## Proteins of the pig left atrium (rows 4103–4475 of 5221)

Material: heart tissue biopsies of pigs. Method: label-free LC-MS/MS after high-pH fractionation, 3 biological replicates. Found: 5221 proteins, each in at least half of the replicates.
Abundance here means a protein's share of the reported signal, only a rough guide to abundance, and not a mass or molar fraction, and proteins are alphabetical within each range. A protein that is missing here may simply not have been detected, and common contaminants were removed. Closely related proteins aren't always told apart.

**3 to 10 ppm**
• AACS acetoacetyl-CoA synthetase
• ABCD3 Sus scrofa ATP-binding cassette, sub-family D (ALD), member 3 (ABCD3), mRNA.
• ABRACL ABRA C-terminal like
• ACACA acetyl-CoA carboxylase alpha
• ADCY5 Uncharacterized protein
• ADPGK ADP-dependent glucokinase
• ADPRH ADP-ribosylarginine hydrolase
• AGPAT3 1-acylglycerol-3-phosphate O-acyltransferase 3
• AKAP6 Uncharacterized protein
• ALG11 ALG11, alpha-1,2-mannosyltransferase
• ALKBH7 alkB, alkylation repair homolog 7 (E. coli)
• ALOX5 arachidonate 5-lipoxygenase
• ANKHD1 Sus scrofa ankyrin repeat and KH domain containing 1 (ANKHD1), mRNA.
• AP3S2 adaptor-related protein complex 3, sigma 2 subunit
• APOM Apolipoprotein M
• ARFGEF2 ADP-ribosylation factor guanine nucleotide-exchange factor 2 (brefeldin A-inhibited)
• ARHGEF6 Rac/Cdc42 guanine nucleotide exchange factor (GEF) 6
• ATL1 Uncharacterized protein
• ATP2C1 ATPase, Ca++ transporting, type 2C, member 1
• ATP6V1G2 V-type proton ATPase subunit G 2
• ATP7A Uncharacterized protein
• ATXN10 Uncharacterized protein
• B3GAT3 beta-1,3-glucuronyltransferase 3
• BNIP3L BCL2/adenovirus E1B 19kDa interacting protein 3-like
• BROX BRO1 domain and CAAX motif containing
• C10orf76 chromosome 10 open reading frame 76
• C11orf54 chromosome 11 open reading frame 54
• C15orf61 chromosome 15 open reading frame 61
• C2CD2 C2 calcium-dependent domain containing 2
• C6orf136 chromosome 6 open reading frame 136
• CASP1 caspase 1, apoptosis-related cysteine peptidase
• CBL Cbl proto-oncogene, E3 ubiquitin protein ligase
• CCDC186 coiled-coil domain containing 186
• CCDC86 coiled-coil domain containing 86
• CCDC9 coiled-coil domain containing 9
• CD276 CD276 molecule
• CD99L2 CD99 molecule-like 2
• CDC37L1 cell division cycle 37-like 1
• CEP41 centrosomal protein 41kDa
• CHM choroideremia (Rab escort protein 1)
• CLIP2 CAP-GLY domain containing linker protein 2
• CLN5 ceroid-lipofuscinosis, neuronal 5
• CLNS1A chloride channel, nucleotide-sensitive, 1A
• CNOT9 RCD1 required for cell differentiation1 homolog (S. pombe)
• COG1 component of oligomeric golgi complex 1
• COG7 component of oligomeric golgi complex 7
• CPQ
• CPSF1 cleavage and polyadenylation specific factor 1, 160kDa
• CPSF3 cleavage and polyadenylation specific factor 3, 73kDa
• CREBBP CREB binding protein
• CTF1 cardiotrophin 1
• CTH cystathionine gamma-lyase
• CTPS1 CTP synthase 1
• CTSL Procathepsin L
• DAB2IP DAB2 interacting protein
• DBH dopamine beta-hydroxylase (dopamine beta-monooxygenase)
• DCAF6
• DDX50 DEAD (Asp-Glu-Ala-Asp) box polypeptide 50
• DHDH Trans-1,2-dihydrobenzene-1,2-diol dehydrogenase
• DLG2 discs, large homolog 2 (Drosophila)
• DNAAF5 Uncharacterized protein
• DNAJB12 DnaJ (Hsp40) homolog, subfamily B, member 12
• DNAJB5 DnaJ (Hsp40) homolog, subfamily B, member 5
• DNAJC30 DnaJ (Hsp40) homolog, subfamily C, member 30
• DNASE2 deoxyribonuclease II, lysosomal
• DOCK5 dedicator of cytokinesis 5
• DOHH deoxyhypusine hydroxylase/monooxygenase
• DPF2 D4, zinc and double PHD fingers family 2
• DPF3 Uncharacterized protein
• DTD1 D-tyrosyl-tRNA deacylase 1
• DVL2
• EGLN1 egl-9 family hypoxia-inducible factor 1
• EI24 etoposide induced 2.4
• ELMO2 engulfment and cell motility 2
• ELMSAN1 Uncharacterized protein
• ELP4 elongator acetyltransferase complex subunit 4
• EMC3 ER membrane protein complex subunit 3
• ENSSSCG00000000938 lin-7 homolog A (C. elegans)
• ENSSSCG00000002545 zinc finger, FYVE domain containing 21
• ENSSSCG00000004080 myc target 1
• ENSSSCG00000004428 Uncharacterized protein
• ENSSSCG00000004560 Uncharacterized protein
• ENSSSCG00000005241 Uncharacterized protein
• ENSSSCG00000007688 Uncharacterized protein
• ENSSSCG00000008422 Uncharacterized protein
• ENSSSCG00000009099 Uncharacterized protein
• ENSSSCG00000010053 sperm antigen with calponin homology and coiled-coil domains 1-like
• ENSSSCG00000010684 regulator of G-protein signaling 10
• ENSSSCG00000010757 early B-cell factor 3
• ENSSSCG00000011558 jagunal homolog 1 (Drosophila)
• ENSSSCG00000011817 coiled-coil domain containing 50
• ENSSSCG00000012036 chromosome 21 open reading frame 59
• ENSSSCG00000012102
• ENSSSCG00000013146 family with sequence similarity 111, member A
• ENSSSCG00000013277 tumor protein p53 inducible protein 11
• ENSSSCG00000013908 chromosome 19 open reading frame 60
• ENSSSCG00000014191
• ENSSSCG00000015737 Uncharacterized protein
• ENSSSCG00000016021 Uncharacterized protein
• ENSSSCG00000016097 Uncharacterized protein
• ENSSSCG00000016106 Uncharacterized protein
• ENSSSCG00000016953 erbb2 interacting protein
• ENSSSCG00000016984 NK2 homeobox 5
• ENSSSCG00000016996
• ENSSSCG00000017468 SWI/SNF related, matrix associated, actin dependent regulator of chromatin, subfamily e, member 1
• ENSSSCG00000020763
• ENSSSCG00000020843 MAP/microtubule affinity-regulating kinase 1
• ENSSSCG00000020883 Uncharacterized protein
• ENSSSCG00000021194 Uncharacterized protein
• ENSSSCG00000021278 eukaryotic translation initiation factor 4B
• ENSSSCG00000021553 catenin, beta like 1
• ENSSSCG00000021568 Uncharacterized protein
• ENSSSCG00000021642 GID complex subunit 8
• ENSSSCG00000021660 RAB31, member RAS oncogene family
• ENSSSCG00000022313
• ENSSSCG00000022579 Uncharacterized protein
• ENSSSCG00000022602 Uncharacterized protein
• ENSSSCG00000022852 Uncharacterized protein
• ENSSSCG00000022887
• ENSSSCG00000022996 Uncharacterized protein
• ENSSSCG00000023049 Uncharacterized protein
• ENSSSCG00000023052 Uncharacterized protein
• ENSSSCG00000023335 cytochrome c oxidase assembly factor 5
• ENSSSCG00000024045 Uncharacterized protein
• ENSSSCG00000024391 ER membrane protein complex subunit 10
• ENSSSCG00000024952 Uncharacterized protein
• ENSSSCG00000024989 raftlin, lipid raft linker 1
• ENSSSCG00000025802 Uncharacterized protein
• ENSSSCG00000026096 deoxyuridine triphosphatase
• ENSSSCG00000026218 factor interacting with PAPOLA and CPSF1
• ENSSSCG00000026340 Uncharacterized protein
• ENSSSCG00000026347 Uncharacterized protein
• ENSSSCG00000026443 Uncharacterized protein
• ENSSSCG00000027209 Uncharacterized protein
• ENSSSCG00000027352 Uncharacterized protein
• ENSSSCG00000027446 Sus scrofa ring finger protein 181 (RNF181), mRNA.
• ENSSSCG00000027687
• ENSSSCG00000027897
• ENSSSCG00000027905
• ENSSSCG00000028162 Uncharacterized protein
• ENSSSCG00000028703 cyclin T1
• ENSSSCG00000028900
• ENSSSCG00000029382 Uncharacterized protein
• ENSSSCG00000029402 zinc finger protein 326
• ENSSSCG00000029947 Uncharacterized protein
• ENSSSCG00000029976 Uncharacterized protein
• ENSSSCG00000030197 Uncharacterized protein
• ENSSSCG00000030275 collagen, type XII, alpha 1
• ENSSSCG00000030504 Uncharacterized protein
• ENSSSCG00000030600 Uncharacterized protein
• ENSSSCG00000030621 Uncharacterized protein
• EP300 E1A binding protein p300
• EP400 E1A binding protein p400
• EVI5 Uncharacterized protein
• EVL Enah/Vasp-like
• EXOSC6 exosome component 6
• F10 coagulation factor X
• F5 coagulation factor V (proaccelerin, labile factor)
• FAM210B Sus scrofa chromosome 20 open reading frame 108 ortholog (C17H20orf108), mRNA.
• FBLIM1 filamin binding LIM protein 1
• FBXO6 Sus scrofa F-box protein 6 (FBXO6), mRNA.
• FGF2 fibroblast growth factor 2 (basic)
• FLRT3 fibronectin leucine rich transmembrane protein 3
• FLT1 fms-related tyrosine kinase 1
• FMO1 Sus scrofa flavin containing monooxygenase 1 (FMO1), mRNA.
• FNDC3A
• FREM2 FRAS1 related extracellular matrix protein 2
• FRY furry homolog (Drosophila)
• GATAD2A GATA zinc finger domain containing 2A
• GHDC GH3 domain-containing protein
• GKAP1 G kinase anchoring protein 1
• GLUL Sus scrofa glutamate-ammonia ligase (GLUL), mRNA.
• GNPAT glyceronephosphate O-acyltransferase
• GNPNAT1 glucosamine-phosphate N-acetyltransferase 1
• GPKOW G patch domain and KOW motifs
• GTF2B general transcription factor IIB
• HABP2 hyaluronan-binding protein 2
• HECTD4 Uncharacterized protein
• HK3 hexokinase 3 (white cell)
• HSD11B1 hydroxysteroid (11-beta) dehydrogenase 1
• HSPA13 heat shock protein 70kDa family, member 13
• HTT Sus scrofa huntingtin (HDH), mRNA.
• ICA1 Uncharacterized protein
• IFI44 interferon-induced protein 44
• IL16 Sus scrofa interleukin 16 (IL16), mRNA.
• INIP INTS3 and NABP interacting protein
• INPP5D inositol polyphosphate-5-phosphatase, 145kDa
• INTS11 cleavage and polyadenylation specific factor 3-like
• INTS13 asunder spermatogenesis regulator
• INTS3 integrator complex subunit 3
• IQSEC1 IQ motif and Sec7 domain 1
• IRAK4 Sus scrofa interleukin-1 receptor-associated kinase 4 (IRAK4), mRNA.
• IRF2BP1 interferon regulatory factor 2 binding protein 1
• IRF3 Sus scrofa interferon regulatory factor 3 (IRF3), mRNA.
• ITGAM integrin, alpha M (complement component 3 receptor 3 subunit)
• ITGB3 Sus scrofa integrin, beta 3 (platelet glycoprotein IIIa, antigen CD61) (ITGB3), mRNA.
• JAG1 Delta-like protein
• JMY junction mediating and regulatory protein, p53 cofactor
• KDM1A lysine (K)-specific demethylase 1A
• KIAA1468
• KIDINS220
• KIF21A kinesin family member 21A
• KLC2 kinesin light chain 2
• LEO1 Leo1, Paf1/RNA polymerase II complex component, homolog (S. cerevisiae)
• LIMA1 LIM domain and actin binding 1
• LRBA
• LRCH3 leucine-rich repeats and calponin homology (CH) domain containing 3
• LRCH4 leucine-rich repeats and calponin homology (CH) domain containing 4
• LRRC39 leucine rich repeat containing 39
• LRRC4B leucine rich repeat containing 4B
• LZTS1 Uncharacterized protein
• MAN2C1 mannosidase, alpha, class 2C, member 1
• MBD2 methyl-CpG binding domain protein 2
• MCC Uncharacterized protein
• MCM3 minichromosome maintenance complex component 3
• METTL3 methyltransferase like 3
• MGAM2 Uncharacterized protein
• MICU1 mitochondrial calcium uptake 1
• MICU2 mitochondrial calcium uptake 2
• MINPP1 multiple inositol-polyphosphate phosphatase 1
• MLST8 MTOR associated protein, LST8 homolog (S. cerevisiae)
• MMP2 matrix metallopeptidase 2 (gelatinase A, 72kDa gelatinase, 72kDa type IV collagenase)
• MOCS3 Adenylyltransferase and sulfurtransferase MOCS3
• MORC2 MORC family CW-type zinc finger 2
• MOSPD2 motile sperm domain containing 2
• MPP5 membrane protein, palmitoylated 5 (MAGUK p55 subfamily member 5)
• MTMR3 myotubularin related protein 3
• MTSS1 metastasis suppressor 1
• MTSS1L metastasis suppressor 1-like
• MYCBP2 MYC binding protein 2, E3 ubiquitin protein ligase
• N4BP1 NEDD4 binding protein 1
• NAA35 N(alpha)-acetyltransferase 35, NatC auxiliary subunit
• NAGLU N-acetylglucosaminidase, alpha
• NAT10 N-acetyltransferase 10 (GCN5-related)
• NCK2 Sus scrofa NCK adaptor protein 2 (NCK2), mRNA.
• NCSTN nicastrin
• NECAP1 NECAP endocytosis associated 1
• NEK6 Serine/threonine-protein kinase Nek6
• NELFE negative elongation factor complex member E
• NF2 neurofibromin 2 (merlin)
• NFKB2 Uncharacterized protein
• NFYB nuclear transcription factor Y, beta
• NFYC nuclear transcription factor Y, gamma
• NIFK
• NKIRAS2 NFKB inhibitor interacting Ras-like 2
• NLE1 notchless homolog 1 (Drosophila)
• NOS3 nitric oxide synthase 3 (endothelial cell)
• NOSIP nitric oxide synthase interacting protein
• NRIP2 nuclear receptor interacting protein 2
• NSUN6 Uncharacterized protein
• NT5DC1 5-nucleotidase domain containing 1
• NUDT13 nudix (nucleoside diphosphate linked moiety X)-type motif 13
• NUP188 nucleoporin 188kDa
• NUP50 Uncharacterized protein
• NXF1 nuclear RNA export factor 1
• OGFRL1 opioid growth factor receptor-like 1
• OSGEPL1 O-sialoglycoprotein endopeptidase-like 1
• PARD3
• PARP4 Uncharacterized protein
• PCM1 Uncharacterized protein
• PCMTD1 protein-L-isoaspartate (D-aspartate) O-methyltransferase domain containing 1
• PDE5A phosphodiesterase 5A, cGMP-specific
• PDE6D phosphodiesterase 6D, cGMP-specific, rod, delta
• PDIA2 protein disulfide isomerase family A, member 2
• PEX5 peroxisomal biogenesis factor 5
• PHF11 PHD finger protein 11
• PHKA2 phosphorylase kinase, alpha 2 (liver)
• PHYKPL 5-phosphohydroxy-L-lysine phospho-lyase
• PIK3R4 Uncharacterized protein
• PIP5K1A phosphatidylinositol-4-phosphate 5-kinase, type I, alpha
• PISD phosphatidylserine decarboxylase
• PITPNM1 phosphatidylinositol transfer protein, membrane-associated 1
• PLCG2 Uncharacterized protein
• PLPP7 phosphatidic acid phosphatase type 2 domain containing 3
• POLR1C polymerase (RNA) I polypeptide C, 30kDa
• PON1 Sus scrofa paraoxonase 1 (PON1), mRNA.
• PPIL2 peptidylprolyl isomerase (cyclophilin)-like 2
• PRCC papillary renal cell carcinoma (translocation-associated)
• PRKAG3 Sus scrofa protein kinase, AMP-activated, gamma 3 non-catalytic subunit (PRKAG3), mRNA.
• PRKCA protein kinase C, alpha
• PRKCE protein kinase C, epsilon
• PRKN Sus scrofa parkinson protein 2, E3 ubiquitin protein ligase (parkin) (PARK2), mRNA.
• QTRT1 queuine tRNA-ribosyltransferase 1
• RANBP10 Uncharacterized protein
• RARRES2 retinoic acid receptor responder (tazarotene induced) 2
• RASAL2 RAS protein activator like 2
• RBKS ribokinase
• RBM22 RNA binding motif protein 22
• RBM33 RNA binding motif protein 33
• RBM42 RNA binding motif protein 42
• RBMS1 RNA binding motif, single stranded interacting protein 1
• RBPJ Recombining binding protein suppressor of hairless
• RBPMS2 RNA binding protein with multiple splicing 2
• REL v-rel avian reticuloendotheliosis viral oncogene homolog
• RETREG1 family with sequence similarity 134, member B
• RNASET2 Uncharacterized protein
• RNF20
• RNF207 ring finger protein 207
• RPRD1A regulation of nuclear pre-mRNA domain containing 1A
• RPS6KB1 Uncharacterized protein
• RRP12 ribosomal RNA processing 12 homolog (S. cerevisiae)
• SBF1 SET binding factor 1
• SCO2 SCO2 cytochrome c oxidase assembly protein
• SDF4 stromal cell derived factor 4
• SEL1L sel-1 suppressor of lin-12-like (C. elegans)
• SEMA3C sema domain, immunoglobulin domain (Ig), short basic domain, secreted, (semaphorin) 3C
• SERPINA6 Sus scrofa serpin peptidase inhibitor, clade A (alpha-1 antiproteinase, antitrypsin), member 6 (SERPINA6), mRNA.
• SF3B3 Uncharacterized protein
• SH3RF2 Uncharacterized protein
• SIPA1 Uncharacterized protein
• SLC25A30 solute carrier family 25, member 30
• SLC25A40 solute carrier family 25, member 40
• SLC39A14 solute carrier family 39 (zinc transporter), member 14
• SLC3A2 Uncharacterized protein
• SMNDC1 survival motor neuron domain containing 1
• SMOC1 Uncharacterized protein
• SMPD2 sphingomyelin phosphodiesterase 2, neutral membrane (neutral sphingomyelinase)
• SMYD2 SET and MYND domain containing 2
• SPART Uncharacterized protein
• SPATA5L1 spermatogenesis associated 5-like 1
• SPG7 Uncharacterized protein
• SRGAP2
• SS18 synovial sarcoma translocation, chromosome 18
• STAT2 Signal transducer and activator of transcription 2
• STIM1 stromal interaction molecule 1
• STK11 serine/threonine kinase 11
• STX2 syntaxin 2
• SYN2 synapsin II
• SYT1 synaptotagmin I
• TAF4 TAF4 RNA polymerase II, TATA box binding protein (TBP)-associated factor, 135kDa
• TBC1D1
• TBC1D24
• TERF2IP telomeric repeat binding factor 2, interacting protein
• THOC1 THO complex 1
• TINAGL1 tubulointerstitial nephritis antigen-like 1
• TMA16 translation machinery associated 16 homolog (S. cerevisiae)
• TMF1 TATA element modulatory factor 1
• TNIP1 TNFAIP3 interacting protein 1
• TNPO3 transportin 3
• TOMM7 Mitochondrial import receptor subunit TOM7 homolog
• TPK1 thiamin pyrophosphokinase 1
• TRABD TraB domain containing
• TRAFD1 TRAF-type zinc finger domain containing 1
• TRAPPC1 trafficking protein particle complex 1
• TRAPPC8 Uncharacterized protein
• TRIM25 tripartite motif containing 25
• TRRAP transformation/transcription domain-associated protein
• TSC22D1 Uncharacterized protein
• TSC22D3 TSC22 domain family protein 3
• UBE2G1 ubiquitin-conjugating enzyme E2G 1
• UBE2G2 ubiquitin-conjugating enzyme E2G 2
• UBE4B
• UBXN7 UBX domain protein 7
• USP13 ubiquitin specific peptidase 13 (isopeptidase T-3)
• USP4 ubiquitin specific peptidase 4 (proto-oncogene)
• VEZF1 Uncharacterized protein
• VPS13A vacuolar protein sorting 13 homolog A (S. cerevisiae)
• VPS53 vacuolar protein sorting 53 homolog (S. cerevisiae)
• VRK1 vaccinia related kinase 1
• WDR12 WD repeat domain 12
• WDR20 WD repeat domain 20
• WDR45B Sus scrofa WDR45-like (WDR45L), mRNA.
• WDR47 WD repeat domain 47
• WDR73 WD repeat domain 73
• WFDC1 WAP four-disulfide core domain 1
• XAB2 XPA binding protein 2
• YIPF5 protein YIPF5
• ZC3H11A zinc finger CCCH-type containing 11A
• ZC3HC1 zinc finger, C3HC-type containing 1
• ZCCHC8
• ZFX Zinc finger X-chromosomal protein
• ZNF148 Uncharacterized protein
• ZNF638